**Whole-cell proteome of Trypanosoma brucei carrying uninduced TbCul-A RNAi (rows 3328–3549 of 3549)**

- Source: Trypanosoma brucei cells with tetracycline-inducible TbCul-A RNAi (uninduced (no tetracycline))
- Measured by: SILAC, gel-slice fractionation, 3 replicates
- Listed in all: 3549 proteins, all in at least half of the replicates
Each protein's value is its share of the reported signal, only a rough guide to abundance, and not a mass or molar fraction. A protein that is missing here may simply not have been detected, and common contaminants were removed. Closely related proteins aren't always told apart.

| rank | gene or accession | protein name | share (ppm) | found in |
| --- | --- | --- | --- | --- |
| 3328 | Tb927.11.450 | hypothetical protein, conserved | 1.6 | 3/3 |
| 3329 | Tb927.7.7290 | COG4 transport protein middle alpha-helical bundle domain-containing protein | 1.6 | 3/3 |
| 3330 | Tb927.10.10800 | palmitoyl acyltransferase 2, putative | 1.6 | 3/3 |
| 3331 | Tb927.5.2520 | hypothetical protein, conserved | 1.6 | 3/3 |
| 3332 | Tb927.4.3830 | hypothetical protein, conserved | 1.6 | 2/3 |
| 3333 | Tb927.4.2210 | hypothetical protein, conserved | 1.6 | 2/3 |
| 3334 | Tb927.11.6360 | 60S ribosomal protein L24, putative | 1.6 | 2/3 |
| 3335 | Tb927.7.6340 | hypothetical protein, conserved | 1.6 | 3/3 |
| 3336 | Tb927.11.12910 | hypothetical protein, conserved | 1.6 | 3/3 |
| 3337 | Tb927.9.3850 | hypothetical protein, conserved | 1.6 | 3/3 |
| 3338 | Tb927.8.2430 | hypothetical protein, conserved | 1.6 | 3/3 |
| 3339 | Tb927.10.6590 | hypothetical protein, conserved | 1.6 | 3/3 |
| 3340 | Tb927.10.9980 | hypothetical protein, conserved | 1.6 | 3/3 |
| 3341 | Tb927.8.1050 | hypothetical protein, conserved | 1.6 | 3/3 |
| 3342 | Tb927.11.2970 | hypothetical protein, conserved | 1.6 | 3/3 |
| 3343 | Tb927.11.6970 | NADH-cytochrome b5 reductase-like protein | 1.6 | 3/3 |
| 3344 | Tb927.2.2090 | hypothetical protein | 1.5 | 3/3 |
| 3345 | Tb927.11.7040 | pterin-4-alpha-carbinolamine dehydratase, putative | 1.5 | 3/3 |
| 3346 | Tb927.3.1550 | hypothetical protein, conserved | 1.5 | 3/3 |
| 3347 | Tb927.11.13940 | ubiquitin-conjugating enzyme E2, putative,ubiquitin carrier protein, putative,ubiquitin-protein ligase, putative | 1.5 | 2/3 |
| 3348 | Tb927.5.1770 | hypothetical protein, conserved | 1.5 | 2/3 |
| 3349 | Tb927.6.2050 | ribosome biogenesis regulatory protein (RRS1), putative | 1.5 | 2/3 |
| 3350 | Tb927.11.4260 | hypothetical protein, conserved | 1.5 | 3/3 |
| 3351 | Tb927.9.2550 | hypothetical protein, conserved | 1.5 | 3/3 |
| 3352 | Tb927.5.3230 | hypothetical protein, conserved | 1.5 | 3/3 |
| 3353 | Tb927.6.1810 | hypothetical protein, conserved | 1.5 | 3/3 |
| 3354 | Tb927.9.10510 | hypothetical protein, conserved | 1.5 | 2/3 |
| 3355 | Tb11.v5.0493 | kinesin K39, putative | 1.5 | 2/3 |
| 3356 | Tb927.4.4410 | adenylyl cyclase (GRESAG 4.4) | 1.5 | 3/3 |
| 3357 | Tb927.10.10740 | hypothetical protein, conserved | 1.5 | 2/3 |
| 3358 | Tb927.11.16870 | NADH dehydrogenase subunit NI8M, putative | 1.5 | 2/3 |
| 3359 | Tb927.7.5150 | hypothetical protein, conserved | 1.5 | 3/3 |
| 3360 | Tb927.10.14880 | hypothetical protein, conserved | 1.5 | 2/3 |
| 3361 | Tb927.7.6590 | hypothetical protein, conserved | 1.4 | 3/3 |
| 3362 | Tb927.11.6630 | 3-methylcrotonoyl-CoA carboxylase beta subunit, putative | 1.4 | 2/3 |
| 3363 | Tb927.4.2020 | mu-adaptin 3, putative,adaptor complex AP-3 medium subunit, putative | 1.4 | 2/3 |
| 3364 | Tb927.10.9900 | ABC1 protein, putative | 1.4 | 2/3 |
| 3365 | Tb927.11.870 | hypothetical protein, conserved | 1.4 | 2/3 |
| 3366 | Tb927.11.4720 | hypothetical protein, conserved | 1.4 | 3/3 |
| 3367 | Tb927.9.15290 | hypothetical protein, conserved | 1.4 | 3/3 |
| 3368 | Tb927.4.4560 | hypothetical protein, conserved | 1.4 | 3/3 |
| 3369 | Tb927.8.8020 | monoglyceride lipase, putative | 1.4 | 3/3 |
| 3370 | Tb927.10.13840 | hypothetical protein, conserved | 1.4 | 2/3 |
| 3371 | Tb927.11.12110 | RNA helicase, putative | 1.4 | 3/3 |
| 3372 | Tb927.11.5730 | pre-mRNA splicing factor, putative,ATP- dependent RNA helicase, putative | 1.4 | 3/3 |
| 3373 | Tb927.4.3140 | hypothetical protein, conserved | 1.4 | 2/3 |
| 3374 | Tb927.11.9540 | hypothetical protein, conserved | 1.4 | 2/3 |
| 3375 | Tb927.9.2120 | hypothetical protein, conserved | 1.4 | 2/3 |
| 3376 | Tb927.10.530 | hypothetical protein, conserved | 1.3 | 3/3 |
| 3377 | Tb927.5.2450 | 5-3 exonuclease, pseudogene, putative,5-3 exonuclease, frameshift,exoribonuclease 2, frameshift (XRNB) | 1.3 | 2/3 |
| 3378 | Tb927.3.1930 | hypothetical protein, conserved | 1.3 | 3/3 |
| 3379 | Tb927.8.640 | hypothetical protein, conserved | 1.3 | 3/3 |
| 3380 | Tb927.9.2910 | hypothetical protein, conserved | 1.3 | 2/3 |
| 3381 | Tb927.2.4480 | hypothetical protein, conserved | 1.3 | 2/3 |
| 3382 | Tb927.8.1580 | hypothetical protein, conserved | 1.3 | 2/3 |
| 3383 | Tb927.10.5130 | hypothetical protein, conserved | 1.3 | 2/3 |
| 3384 | Tb927.11.9510 | nucleic acid binding protein, putative | 1.3 | 3/3 |
| 3385 | Tb927.10.13370 | dynein light chain, putative,dynein Tctex1 family, putative | 1.3 | 2/3 |
| 3386 | Tb927.11.10140 | hypothetical protein, conserved | 1.3 | 3/3 |
| 3387 | Tb927.11.11810 | hypothetical protein, conserved | 1.3 | 3/3 |
| 3388 | Tb927.10.6150 | neurobeachin/beige protein, putative | 1.3 | 3/3 |
| 3389 | Tb927.11.7860 | DNA replication licensing factor MCM2, putative | 1.3 | 3/3 |
| 3390 | Tb927.8.1250 | hypothetical protein, conserved | 1.3 | 2/3 |
| 3391 | Tb927.9.7710 | hypothetical protein, conserved | 1.3 | 3/3 |
| 3392 | Tb927.10.10410 | DNA replication licensing factor MCM8, putative | 1.3 | 3/3 |
| 3393 | Tb927.4.3090 | hypothetical protein, conserved | 1.3 | 3/3 |
| 3394 | Tb927.6.3170 | hypothetical protein, conserved | 1.3 | 2/3 |
| 3395 | Tb927.9.13770 | hypothetical protein, conserved | 1.3 | 3/3 |
| 3396 | TB927.1.3280 | septum formation protein MAF homologue, putative | 1.3 | 2/3 |
| 3397 | Tb927.4.5120 | hypothetical protein, conserved | 1.3 | 3/3 |
| 3398 | Tb927.4.1140 | phosphatidylinositol 4-kinase, putative | 1.2 | 3/3 |
| 3399 | Tb927.3.2070 | hypothetical protein, conserved | 1.2 | 3/3 |
| 3400 | Tb927.10.3820 | hypothetical protein, conserved | 1.2 | 3/3 |
| 3401 | Tb927.3.3290 | protein kinase, putative | 1.2 | 3/3 |
| 3402 | Tb927.11.11780 | acyl-CoA dehydrogenase, putative | 1.2 | 3/3 |
| 3403 | Tb927.4.2220 | TPR-repeat-containing chaperone protein DNAJ, putative | 1.2 | 2/3 |
| 3404 | Tb927.8.5040 | hypothetical protein, conserved | 1.2 | 2/3 |
| 3405 | Tb927.10.7710 | 40S ribosomal protein S8, putative | 1.2 | 3/3 |
| 3406 | Tb927.3.2610 | GPI inositol deacylase 2 (GPIdeAc2) | 1.2 | 3/3 |
| 3407 | Tb927.7.3060 | hypothetical protein, conserved | 1.2 | 2/3 |
| 3408 | Tb927.10.3340 | protein kinase, putative | 1.2 | 2/3 |
| 3409 | Tb927.5.3940 | helicase, putative | 1.2 | 3/3 |
| 3410 | Tb927.5.2660 | hypothetical protein, conserved | 1.2 | 3/3 |
| 3411 | Tb927.3.2320 | COP9 signalosome complex subunit 2, putative | 1.2 | 2/3 |
| 3412 | Tb927.11.12250 | DNA replication licensing factor MCM4, putative (MCM4) | 1.2 | 3/3 |
| 3413 | Tb927.11.8250 | hypothetical protein, conserved | 1.2 | 2/3 |
| 3414 | Tb11.v5.0555 | hypothetical protein, conserved | 1.2 | 3/3 |
| 3415 | Tb927.11.9390 | lipoate-protein ligase, putative,lipoyltransferase, putative | 1.2 | 3/3 |
| 3416 | Tb927.3.3710 | hypothetical protein, conserved | 1.1 | 3/3 |
| 3417 | Tb927.7.7450 | GTP-binding protein, putative | 1.1 | 2/3 |
| 3418 | Tb927.10.11570 | hypothetical protein, conserved | 1.1 | 2/3 |
| 3419 | Tb927.8.4940 | hypothetical protein, conserved | 1.1 | 2/3 |
| 3420 | Tb927.8.4880 | DNA polymerase alpha catalytic subunit,DNA polymerase I | 1.1 | 3/3 |
| 3421 | Tb927.11.6410 | hypothetical protein, conserved | 1.1 | 3/3 |
| 3422 | Tb927.10.2780 | DNA-directed RNA polymerase iii largest subunit,RNA polymerase III largest subunit (RPC160) | 1.1 | 3/3 |
| 3423 | Tb927.11.10410 | hypothetical protein, conserved | 1.1 | 2/3 |
| 3424 | Tb927.5.3620 | kinetoplastid-specific dual specificity phosphatase, putative | 1.1 | 2/3 |
| 3425 | Tb927.10.3950 | hypothetical protein, conserved | 1.1 | 2/3 |
| 3426 | Tb927.11.15830 | RNA methyltransferase, putative | 1.1 | 2/3 |
| 3427 | Tb927.7.6570 | hypothetical protein, conserved | 1.1 | 3/3 |
| 3428 | Tb927.10.15960 | hypothetical protein, conserved | 1.1 | 3/3 |
| 3429 | Tb927.10.13150 | hypothetical protein, conserved | 1.1 | 3/3 |
| 3430 | Tb11.v5.0643 | dual specificity protein phosphatase, putative | 1.1 | 3/3 |
| 3431 | Tb927.10.4930 | protein phosphatase 2C, putative | 1.1 | 2/3 |
| 3432 | Tb927.7.3430 | cyclophilin-type peptidyl-prolyl cis-trans isomerase, putative (PPIase) | 1.1 | 2/3 |
| 3433 | Tb09.v4.0033 | expression site-associated gene (ESAG, pseudogene), putative,expression site-associated gene 3 (ESAG3), fragment,chrIX additional, unordered contigs | 1.1 | 3/3 |
| 3434 | Tb927.8.710 | RNA-binding protein, putative (DRBD17) | 1.1 | 3/3 |
| 3435 | Tb927.9.2070 | hypothetical protein, conserved | 1.1 | 2/3 |
| 3436 | Tb927.3.2300 | hypothetical protein, conserved | 1.1 | 3/3 |
| 3437 | Tb927.3.4620 | hypothetical protein, conserved | 1 | 3/3 |
| 3438 | Tb927.3.2110 | TFIIF-stimulated CTD phosphatase, putative | 1 | 2/3 |
| 3439 | Tb927.3.1560 | hypothetical protein, conserved | 1 | 3/3 |
| 3440 | Tb927.2.2990 | hypothetical protein, conserved | 1 | 3/3 |
| 3441 | Tb927.10.11130 | hypothetical protein, conserved | 1 | 3/3 |
| 3442 | Tb927.2.5040 | hypothetical protein, conserved | 1 | 3/3 |
| 3443 | Tb927.11.5430 | DNA repair and recombination protein RAD54, putative | 0.99 | 3/3 |
| 3444 | Tb927.10.11900 | hypothetical protein, conserved | 0.99 | 2/3 |
| 3445 | Tb927.10.1280 | hypothetical protein, conserved | 0.98 | 3/3 |
| 3446 | TB927.1.2190 | Raptor N-terminal CASPase-like domain-containing protein | 0.98 | 2/3 |
| 3447 | Tb927.8.6600 | hypothetical protein, conserved | 0.98 | 2/3 |
| 3448 | Tb927.6.3070 | hypothetical protein, conserved | 0.98 | 2/3 |
| 3449 | Tb927.4.4060 | hypothetical protein, conserved | 0.98 | 2/3 |
| 3450 | Tb927.8.6590 | hypothetical protein, conserved | 0.98 | 2/3 |
| 3451 | Tb927.10.850 | hypothetical protein, conserved | 0.98 | 2/3 |
| 3452 | Tb927.2.5230 | protein kinase, putative | 0.97 | 2/3 |
| 3453 | TB927.1.4480 | Uncharacterized protein | 0.96 | 2/3 |
| 3454 | Tb927.9.10850 | hypothetical protein, conserved | 0.95 | 3/3 |
| 3455 | Tb927.11.5750 | hypothetical protein, conserved | 0.93 | 3/3 |
| 3456 | Tb927.5.1920 | hypothetical protein, conserved | 0.93 | 2/3 |
| 3457 | Tb927.11.3390 | hypothetical protein, conserved | 0.93 | 3/3 |
| 3458 | Tb927.8.4410 | ARP2/3 complex subunit, putative | 0.92 | 2/3 |
| 3459 | Tb927.9.3620 | hypothetical protein, conserved | 0.9 | 3/3 |
| 3460 | Tb927.2.3990 | hypothetical protein, conserved | 0.89 | 3/3 |
| 3461 | Tb927.5.4090 | hypothetical protein, conserved | 0.89 | 2/3 |
| 3462 | Tb927.7.4190 | hypothetical protein, conserved | 0.88 | 2/3 |
| 3463 | Tb927.9.15450 | hypothetical protein, conserved | 0.87 | 2/3 |
| 3464 | Tb927.6.2520 | hypothetical protein, conserved | 0.87 | 2/3 |
| 3465 | Tb927.6.5150 | hypothetical protein, conserved | 0.86 | 2/3 |
| 3466 | Tb927.11.4280 | hypothetical protein, conserved | 0.85 | 3/3 |
| 3467 | Tb927.10.2200 | hypothetical protein, conserved | 0.85 | 2/3 |
| 3468 | Tb927.11.9970 | hypothetical protein, conserved | 0.84 | 3/3 |
| 3469 | TB927.1.2980 | Uncharacterized protein | 0.84 | 3/3 |
| 3470 | Tb927.6.1580 | polynucleotide kinase 3-phosphatase, putative | 0.84 | 3/3 |
| 3471 | Tb11.v5.0762 | hypothetical protein, conserved | 0.83 | 2/3 |
| 3472 | Tb11.02.5105 | Uncharacterized protein | 0.81 | 3/3 |
| 3473 | Tb927.9.2130 | hypothetical protein, conserved | 0.81 | 2/3 |
| 3474 | Tb927.4.3000 | hypothetical protein, conserved | 0.81 | 2/3 |
| 3475 | Tb927.8.5530 | Mov34/MPN/PAD-1 metallopeptidase, putative,metallopeptidase, putative | 0.81 | 2/3 |
| 3476 | Tb927.9.10470 | hypothetical protein, conserved | 0.8 | 3/3 |
| 3477 | Tb927.11.1040 | hypothetical protein, conserved | 0.79 | 2/3 |
| 3478 | Tb927.7.5190 | hypothetical protein, conserved | 0.79 | 2/3 |
| 3479 | Tb927.6.4070 | hypothetical protein, conserved | 0.79 | 3/3 |
| 3480 | Tb927.10.13870 | tubulin tyrosine ligase protein, putative | 0.78 | 3/3 |
| 3481 | Tb927.7.390 | hypothetical protein, conserved | 0.78 | 2/3 |
| 3482 | Tb927.9.14120 | hypothetical protein, conserved | 0.78 | 2/3 |
| 3483 | Tb11.v5.0429 | receptor-type adenylate cyclase GRESAG 4, putative | 0.78 | 3/3 |
| 3484 | Tb927.10.11580 | predicted WD40 repeat protein | 0.78 | 3/3 |
| 3485 | Tb927.5.840 | hypothetical protein, conserved | 0.77 | 3/3 |
| 3486 | Tb927.5.285b | receptor-type adenylate cyclase GRESAG 4, putative,adenylyl cyclase, putative,ATP pyrophosphate-lyase, putative | 0.77 | 3/3 |
| 3487 | Tb927.5.3570 | hypothetical protein, conserved | 0.77 | 2/3 |
| 3488 | Tb927.11.8410 | hypothetical protein, conserved | 0.76 | 2/3 |
| 3489 | TB927.1.1890 | AAA+ ATPase domain-containing protein | 0.76 | 2/3 |
| 3490 | Tb927.8.7800 | hypothetical protein, conserved | 0.74 | 3/3 |
| 3491 | Tb927.9.9690 | hypothetical protein, conserved | 0.73 | 2/3 |
| 3492 | Tb927.10.13090 | hypothetical protein, conserved | 0.73 | 2/3 |
| 3493 | Tb927.10.12290 | UDP-Gal or UDP-GlcNAc-dependent glycosyltransferase, putative | 0.73 | 2/3 |
| 3494 | TB927.1.5060 | variant surface glycoprotein (VSG)-related, putative | 0.72 | 2/3 |
| 3495 | Tb927.5.2330 | hypothetical protein, conserved | 0.72 | 2/3 |
| 3496 | Tb927.9.13050 | hypothetical protein, conserved | 0.7 | 3/3 |
| 3497 | Tb927.10.7290 | hypothetical protein, conserved | 0.7 | 3/3 |
| 3498 | Tb927.8.1300 | hypothetical protein, conserved | 0.7 | 3/3 |
| 3499 | Tb927.7.6450 | tRNA-dihydrouridine synthase 3, putative | 0.69 | 3/3 |
| 3500 | Tb927.9.11070 | predicted zinc finger protein | 0.68 | 3/3 |
| 3501 | Tb927.3.4390 | dihydrolipoamide dehydrogenase, putative (GCVL-1) | 0.68 | 2/3 |
| 3502 | Tb927.10.6480 | hypothetical protein, conserved | 0.66 | 2/3 |
| 3503 | Tb927.7.2380 | hypothetical protein, conserved | 0.66 | 2/3 |
| 3504 | Tb927.9.2050 | membrane protein YIP1, putative | 0.65 | 2/3 |
| 3505 | Tb927.11.940 |  | 0.63 | 2/3 |
| 3506 | TB927.1.1910 | MORN repeat-containing protein | 0.63 | 2/3 |
| 3507 | Tb927.11.1400 | hypothetical protein, conserved | 0.63 | 2/3 |
| 3508 | Tb927.11.3430 | hypothetical protein, conserved | 0.62 | 2/3 |
| 3509 | Tb927.9.3480 | U5Cwc21 small nuclear ribonucleoprotein (TbCWC21) | 0.62 | 2/3 |
| 3510 | Tb927.10.12120 | hypothetical protein, conserved | 0.61 | 3/3 |
| 3511 | Tb927.10.13100 | hypothetical protein, conserved | 0.59 | 2/3 |
| 3512 | REH2 | RNA editing associated helicase 2 | 0.58 | 3/3 |
| 3513 | Tb927.10.3790 | hypothetical protein, conserved | 0.58 | 3/3 |
| 3514 | TB927.1.3880 | Integral membrane bound transporter domain-containing protein | 0.57 | 3/3 |
| 3515 | Tb927.11.10170 | hypothetical protein, conserved | 0.56 | 3/3 |
| 3516 | Tb927.10.12490 | kinesin, putative | 0.56 | 3/3 |
| 3517 | TB927.1.1980 | Protein YIF1 | 0.55 | 3/3 |
| 3518 | Tb927.11.620 | hypothetical protein, conserved | 0.55 | 2/3 |
| 3519 | Tb927.10.3470 | hypothetical protein, conserved | 0.52 | 2/3 |
| 3520 | Tb927.8.3910 | thymidylate kinase, putative | 0.52 | 2/3 |
| 3521 | Tb927.11.2150 | hypothetical protein, conserved | 0.51 | 2/3 |
| 3522 | Tb927.8.3540 | Trans-sialidase | 0.5 | 3/3 |
| 3523 | Tb927.11.3520 | hypothetical protein, conserved | 0.49 | 3/3 |
| 3524 | Tb927.9.3390 | hypothetical protein, conserved | 0.49 | 3/3 |
| 3525 | Tb927.10.4330 | 2-oxoisovalerate dehydrogenase beta subunit, mitochondrial precursor, putative | 0.46 | 2/3 |
| 3526 | Tb927.8.2390 | hypothetical protein, conserved | 0.45 | 3/3 |
| 3527 | Tb927.4.3020 | ATP-dependent DEAH-box RNA helicase, putative | 0.45 | 2/3 |
| 3528 | Tb927.7.7010 | hypothetical protein, conserved | 0.44 | 2/3 |
| 3529 | Tb927.8.4760 | hypothetical protein, conserved | 0.4 | 2/3 |
| 3530 | Tb927.8.4560 | hypothetical protein, conserved | 0.4 | 3/3 |
| 3531 | Tb927.6.1440 | hypothetical protein, conserved | 0.39 | 3/3 |
| 3532 | Tb927.8.6790 | hypothetical protein, conserved | 0.39 | 3/3 |
| 3533 | Tb927.11.9080 | hypothetical protein, conserved | 0.39 | 2/3 |
| 3534 | Tb927.7.6840 | hypothetical protein, conserved | 0.38 | 2/3 |
| 3535 | Tb927.9.10440 | DNA polymerase epsilon catalytic subunit, putative | 0.38 | 2/3 |
| 3536 | Tb927.8.2060 | hypothetical protein, conserved | 0.36 | 3/3 |
| 3537 | Tb927.4.420 | phosphatidylinositol 3-kinase (tor2) (TOR2) | 0.35 | 3/3 |
| 3538 | Tb927.8.2330 | hypothetical protein, conserved | 0.34 | 2/3 |
| 3539 | Tb927.6.3540 | zinc-finger protein, conserved | 0.34 | 2/3 |
| 3540 | Tb927.8.1720 | phosphatidylglycerophosphate synthase, putative | 0.32 | 2/3 |
| 3541 | Tb927.4.2200 | hypothetical protein, conserved | 0.32 | 3/3 |
| 3542 | Tb927.10.9760 | alternative oxidase | 0.3 | 2/3 |
| 3543 | Tb927.10.9040 | hypothetical protein, conserved | 0.3 | 3/3 |
| 3544 | Tb927.11.5640 | hypothetical protein, conserved | 0.28 | 2/3 |
| 3545 | Tb927.4.2470 | hypothetical protein, conserved | 0.27 | 3/3 |
| 3546 | Tb927.10.11270 | RNA-binding protein, putative (RBP23) | 0.21 | 2/3 |
| 3547 | Tb11.v5.0604 | hypothetical protein, conserved | 0.16 | 3/3 |
| 3548 | Tb927.8.1480 | hypothetical protein, conserved | 0.15 | 2/3 |
| 3549 | Tb927.9.5700 | hypothetical protein, conserved | 0.13 | 3/3 |